Caenorhabditis elegans protein-disulfide reductase (C32D5.8)

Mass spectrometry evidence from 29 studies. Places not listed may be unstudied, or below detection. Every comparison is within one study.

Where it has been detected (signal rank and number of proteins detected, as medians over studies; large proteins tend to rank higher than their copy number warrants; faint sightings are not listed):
dauer larva; no. 280 of 3100 (1 study)
whole organism; no. 590 of 4100 (6 studies, 420 to 830)
whole body; no. 660 of 4700 (7 studies, 120 to 1000)
larva; no. 700 of 3300 (1 study)
embryo; no. 590 of 1900 (1 study)
adult worm; no. 660 of 2100 (1 study)
whole worm; no. 580 of 1400 (1 study)
whole animal; no. 1200 of 4300 (5 studies, 140 to 2100)
gonad; no. 1100 of 2500 (1 study)
young adult; no. 1600 of 5200 (2 studies, 770 to 2500)
L4 larva; no. 1100 of 1700 (1 study)
intestine; no. 1300 of 2100 (1 study)

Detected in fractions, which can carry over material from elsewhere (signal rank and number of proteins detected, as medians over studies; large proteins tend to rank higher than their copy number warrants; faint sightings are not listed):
whole-animal lysate, soluble fraction; no. 500 of 4000 (1 study)
whole animal, insoluble fraction; no. 770 of 3900 (1 study)

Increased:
single whole adult Caenorhabditis elegans worms | adult day 10 vs adult day 1 | 2.2x (n=10)
single whole adult Caenorhabditis elegans worms | adult day 5 vs adult day 1 | 2.6x (n=11)
whole L1 larvae of Caenorhabditis elegans (wild type N2) | UV-B (60 mJ/cm2, 6 h) vs mock treatment | 1.9x (n=5)
whole L1 larvae of Caenorhabditis elegans lin-52(n771) mutants | UV-B (60 mJ/cm2, 6 h) vs mock treatment | 1.9x (n=5)
insoluble protein aggregates from Caenorhabditis elegans | day 6 vs day 0, wild type | 1.9x (n=3)
whole adult C. elegans worms | day 5 vs day 1 of adulthood, wild type | 2.2x (n=4)
whole adult C. elegans worms | daf-2(e1370) vs wild type, both at day 15 of adulthood | 2.7x (n=4)

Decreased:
whole daf-2(e1370) mutant Caenorhabditis elegans larvae | L3 larvae (exiting dauer) vs dauer larvae | 4.2x (n=3)